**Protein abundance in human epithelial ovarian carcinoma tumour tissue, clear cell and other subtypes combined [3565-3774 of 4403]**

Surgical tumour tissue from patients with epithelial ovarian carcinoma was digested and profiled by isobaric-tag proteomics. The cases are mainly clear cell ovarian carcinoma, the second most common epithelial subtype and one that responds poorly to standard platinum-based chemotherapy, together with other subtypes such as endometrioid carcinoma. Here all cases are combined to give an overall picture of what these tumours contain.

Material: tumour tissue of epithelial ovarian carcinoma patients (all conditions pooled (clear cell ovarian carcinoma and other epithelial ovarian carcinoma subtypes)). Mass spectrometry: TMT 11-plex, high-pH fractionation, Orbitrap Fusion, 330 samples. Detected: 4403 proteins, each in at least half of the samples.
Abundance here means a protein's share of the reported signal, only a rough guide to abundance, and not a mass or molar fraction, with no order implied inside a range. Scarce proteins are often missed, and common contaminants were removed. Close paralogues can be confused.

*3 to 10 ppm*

| Gene name | Protein name |
| --- | --- |
| AAAS | Aladin |
| AAMP | Angio-associated migratory cell protein |
| ABCB10 | ATP-binding cassette sub-family B member 10, mitochondrial |
| ABCB7 | Iron-sulfur clusters transporter ABCB7, mitochondrial |
| ACTR1B | Beta-centractin |
| ADISSP | Adipose-secreted signaling protein |
| ADPGK | ADP-dependent glucokinase |
| ALG1 | Chitobiosyldiphosphodolichol beta-mannosyltransferase |
| ALG5 | Dolichyl-phosphate beta-glucosyltransferase |
| ALKBH5 | RNA demethylase ALKBH5 |
| AP2S1 | AP-2 complex subunit sigma |
| AR | Androgen receptor |
| ARL1 | ADP-ribosylation factor-like protein 1 |
| ARL2 | ADP-ribosylation factor-like protein 2 |
| ARMC1 | Armadillo repeat-containing protein 1 |
| ARMCX2 | Armadillo repeat-containing X-linked protein 2 |
| ARRDC1 | Arrestin domain-containing protein 1 |
| ARSB | Arylsulfatase B |
| ASAP1 | Arf-GAP with SH3 domain, ANK repeat and PH domain-containing protein 1 |
| ASH2L | Set1/Ash2 histone methyltransferase complex subunit ASH2 |
| ASNS | Asparagine synthetase [glutamine-hydrolyzing] |
| B3GAT3 | Galactosylgalactosylxylosylprotein 3-beta-glucuronosyltransferase 3 |
| BCAS2 | Pre-mRNA-splicing factor SPF27 |
| BMS1 | Ribosome biogenesis protein BMS1 homolog |
| BNIP1 | Vesicle transport protein SEC20 |
| BRI3BP | BRI3-binding protein |
| C11orf98 | Uncharacterized protein C11orf98 |
| C4BPB | C4b-binding protein beta chain |
| CANT1 | Soluble calcium-activated nucleotidase 1 |
| CAP2 | Adenylyl cyclase-associated protein 2 |
| CBR4 | 3-oxoacyl-[acyl-carrier-protein] reductase |
| CCDC90B | Coiled-coil domain-containing protein 90B, mitochondrial |
| CDA | Cytidine deaminase |
| CDK5 | Cyclin-dependent kinase 5 |
| CETN2 | Centrin-2 |
| CFHR2 | Complement factor H-related protein 2 |
| CHP1 | Calcineurin B homologous protein 1 |
| CLIC5 | Chloride intracellular channel protein 5 |
| COA6 | Cytochrome c oxidase assembly factor 6 homolog |
| COG3 | Conserved oligomeric Golgi complex subunit 3 |
| CPS1 | Carbamoyl-phosphate synthase [ammonia], mitochondrial |
| CRYZL1 | Quinone oxidoreductase-like protein 1 |
| CTDP1 | RNA polymerase II subunit A C-terminal domain phosphatase |
| CYP20A1 | Cytochrome P450 20A1 |
| CYP2S1 | Cytochrome P450 2S1 |
| CYTH2 | Cytohesin-2 |
| DCUN1D1 | DCN1-like protein 1 |
| DDX41 | Probable ATP-dependent RNA helicase DDX41 |
| DHX29 | ATP-dependent RNA helicase DHX29 |
| DHX36 | ATP-dependent DNA/RNA helicase DHX36 |
| DPP9 | Dipeptidyl peptidase 9 |
| DPY30 | Protein dpy-30 homolog |
| DPYD | Dihydropyrimidine dehydrogenase [NADP(+)] |
| DYNLT1 | Dynein light chain Tctex-type 1 |
| ELOVL1 | Very long chain fatty acid elongase 1 |
| ELP1 | Elongator complex protein 1 |
| EMC10 | ER membrane protein complex subunit 10 |
| EMC4 | ER membrane protein complex subunit 4 |
| EMC7 | Endoplasmic reticulum membrane protein complex subunit 7 |
| EPB42 | Protein 4.2 |
| EVL | Ena/VASP-like protein |
| EXD2 | Exonuclease 3'-5' domain-containing protein 2 |
| EXOSC10 | Exosome complex component 10 |
| EXOSC7 | Exosome complex component RRP42 |
| FAM114A1 | Protein NOXP20 |
| FAM50A | Protein FAM50A |
| FRYL | Protein furry homolog-like |
| FUNDC2 | FUN14 domain-containing protein 2 |
| FXR2 | RNA-binding protein FXR2 |
| GEMIN4 | Gem-associated protein 4 |
| GNAI1 | Guanine nucleotide-binding protein G(i) subunit alpha-1 |
| GOPC | Golgi-associated PDZ and coiled-coil motif-containing protein |
| GPR89B | Golgi pH regulator B |
| GSK3B | Glycogen synthase kinase-3 beta |
| GSTT1 | Glutathione S-transferase theta-1 |
| GSTZ1 | Maleylacetoacetate isomerase |
| GTF3C2 | General transcription factor 3C polypeptide 2 |
| HBE1 | Hemoglobin subunit epsilon |
| HGH1 | Protein HGH1 homolog |
| HPCAL1 | Hippocalcin-like protein 1 |
| IFT27 | Intraflagellar transport protein 27 homolog |
| IGSF8 | Immunoglobulin superfamily member 8 |
| IKBKB | Inhibitor of nuclear factor kappa-B kinase subunit beta |
| IRF3 | Interferon regulatory factor 3 |
| IRF9 | Interferon regulatory factor 9 |
| ISOC2 | Isochorismatase domain-containing protein 2 |
| IWS1 | Protein IWS1 homolog |
| KDM2A | Lysine-specific demethylase 2A |
| KIFBP | KIF-binding protein |
| KLK6 | Kallikrein-6 |
| LAMTOR3 | Ragulator complex protein LAMTOR3 |
| LARP4 | La-related protein 4 |
| LCLAT1 | Lysocardiolipin acyltransferase 1 |
| LEFTY2 | Left-right determination factor 2 |
| LTBP3 | Latent-transforming growth factor beta-binding protein 3 |
| MAK16 | Protein MAK16 homolog |
| MAN1B1 | Endoplasmic reticulum mannosyl-oligosaccharide 1,2-alpha-mannosidase |
| MARK2 | Serine/threonine-protein kinase MARK2 |
| MDC1 | Mediator of DNA damage checkpoint protein 1 |
| MEAF6 | Chromatin modification-related protein MEAF6 |
| MFAP4 | Microfibril-associated glycoprotein 4 |
| MFAP5 | Microfibrillar-associated protein 5 |
| MGLL | Monoglyceride lipase |
| MIA2 | Melanoma inhibitory activity protein 2 |
| MMAB | Corrinoid adenosyltransferase MMAB |
| MRPL14 | Large ribosomal subunit protein uL14m |
| MRPL28 | Large ribosomal subunit protein bL28m |
| MRPL47 | Large ribosomal subunit protein uL29m |
| MRPS26 | Small ribosomal subunit protein mS26 |
| MRPS30 | Large ribosomal subunit protein mL65 |
| MRPS33 | Small ribosomal subunit protein mS33 |
| MVK | Mevalonate kinase |
| MYO5B | Unconventional myosin-Vb |
| MZB1 | Marginal zone B- and B1-cell-specific protein |
| NAA10 | N-alpha-acetyltransferase 10 |
| NANOG | Homeobox protein NANOG |
| NCBP3 | Nuclear cap-binding protein subunit 3 |
| NDRG2 | Protein NDRG2 |
| NDUFA12 | NADH dehydrogenase [ubiquinone] 1 alpha subcomplex subunit 12 |
| NDUFAF2 | NADH dehydrogenase [ubiquinone] 1 alpha subcomplex assembly factor 2 |
| NDUFAF4 | NADH dehydrogenase [ubiquinone] 1 alpha subcomplex assembly factor 4 |
| NIPBL | Nipped-B-like protein |
| NOL9 | Polynucleotide 5'-hydroxyl-kinase NOL9 |
| NOP9 | Nucleolar protein 9 |
| NOSIP | Nitric oxide synthase-interacting protein |
| NPNT | Nephronectin |
| NRM | Nurim |
| NUDT4 | Diphosphoinositol polyphosphate phosphohydrolase 2 |
| NUFIP2 | FMR1-interacting protein NUFIP2 |
| PADI2 | Protein-arginine deiminase type-2 |
| PADI4 | Protein-arginine deiminase type-4 |
| PAK1 | Serine/threonine-protein kinase PAK 1 |
| PARD6B | Partitioning defective 6 homolog beta |
| PCID2 | PCI domain-containing protein 2 |
| PCM1 | Pericentriolar material 1 protein |
| PDCL3 | Phosducin-like protein 3 |
| PDK3 | [Pyruvate dehydrogenase (acetyl-transferring)] kinase isozyme 3, mitochondrial |
| PDLIM2 | PDZ and LIM domain protein 2 |
| PELO | Protein pelota homolog |
| PEX3 | Peroxisomal biogenesis factor 3 |
| PHKA2 | Phosphorylase b kinase regulatory subunit alpha, liver isoform |
| PLA2G2A | Phospholipase A2, membrane associated |
| PLLP | Plasmolipin |
| PLXDC2 | Plexin domain-containing protein 2 |
| POLR2C | DNA-directed RNA polymerase II subunit RPB3 |
| POLR2G | DNA-directed RNA polymerase II subunit RPB7 |
| POLR3A | DNA-directed RNA polymerase III subunit RPC1 |
| POP1 | Ribonucleases P/MRP protein subunit POP1 |
| POTEJ | POTE ankyrin domain family member J |
| PPIL3 | Peptidyl-prolyl cis-trans isomerase-like 3 |
| PPIL4 | Peptidyl-prolyl cis-trans isomerase-like 4 |
| PPIP5K2 | Inositol hexakisphosphate and diphosphoinositol-pentakisphosphate kinase 2 |
| PPP1R2 | Protein phosphatase inhibitor 2 |
| PTGDS | Prostaglandin-H2 D-isomerase |
| PTPRS | Receptor-type tyrosine-protein phosphatase S |
| QPCT | Glutaminyl-peptide cyclotransferase |
| QRICH1 | Transcriptional regulator QRICH1 |
| QTRT2 | Queuine tRNA-ribosyltransferase accessory subunit 2 |
| RAB34 | Ras-related protein Rab-34 |
| RAB8B | Ras-related protein Rab-8B |
| RAD23A | UV excision repair protein RAD23 homolog A |
| RASAL1 | RasGAP-activating-like protein 1 |
| RBM42 | RNA-binding protein 42 |
| RBMS1 | RNA-binding motif, single-stranded-interacting protein 1 |
| RFT1 | Man(5)GlcNAc(2)-PP-dolichol translocation protein RFT1 |
| RPAP3 | RNA polymerase II-associated protein 3 |
| SCAF4 | SR-related and CTD-associated factor 4 |
| SCARB1 | Scavenger receptor class B member 1 |
| SDR39U1 | Epimerase family protein SDR39U1 |
| SFXN2 | Sideroflexin-2 |
| SGCD | Delta-sarcoglycan |
| SLC27A1 | Long-chain fatty acid transport protein 1 |
| SLC30A1 | Proton-coupled zinc antiporter SLC30A1 |
| SLC43A3 | Equilibrative nucleobase transporter 1 |
| SPG7 | Mitochondrial inner membrane m-AAA protease component paraplegin |
| STRIP1 | Striatin-interacting protein 1 |
| STX18 | Syntaxin-18 |
| STXBP1 | Syntaxin-binding protein 1 |
| SULT1A4 | Sulfotransferase 1A4 |
| SYAP1 | Synapse-associated protein 1 |
| TBC1D10A | TBC1 domain family member 10A |
| TBC1D17 | TBC1 domain family member 17 |
| TBK1 | Serine/threonine-protein kinase TBK1 |
| TBXAS1 | Thromboxane-A synthase |
| TEX264 | Testis-expressed protein 264 |
| TIMM8A | Mitochondrial import inner membrane translocase subunit Tim8 A |
| TMEM106B | Transmembrane protein 106B |
| TMEM126A | Transmembrane protein 126A |
| TMEM201 | Transmembrane protein 201 |
| TMEM209 | Transmembrane protein 209 |
| TMEM263 | Transmembrane protein 263 |
| TOMM22 | Mitochondrial import receptor subunit TOM22 homolog |
| TOP2A | DNA topoisomerase 2-alpha |
| TP53RK | EKC/KEOPS complex subunit TP53RK |
| TPBG | Trophoblast glycoprotein |
| TRIM33 | E3 ubiquitin-protein ligase TRIM33 |
| TUBG1 | Tubulin gamma-1 chain |
| UAP1 | UDP-N-acetylhexosamine pyrophosphorylase |
| UBE2O | (E3-independent) E2 ubiquitin-conjugating enzyme |
| UBFD1 | Ubiquitin domain-containing protein UBFD1 |
| UBQLN1 | Ubiquilin-1 |
| USP4 | Ubiquitin carboxyl-terminal hydrolase 4 |
| USP43 | Ubiquitin carboxyl-terminal hydrolase 43 |
| UTP4 | U3 small nucleolar RNA-associated protein 4 homolog |
| WDR13 | WD repeat-containing protein 13 |
| WDR37 | WD repeat-containing protein 37 |
| WFDC2 | WAP four-disulfide core domain protein 2 |
| YME1L1 | ATP-dependent zinc metalloprotease YME1L1 |
| ZC2HC1A | Zinc finger C2HC domain-containing protein 1A |
| ZDHHC13 | Palmitoyltransferase ZDHHC13 |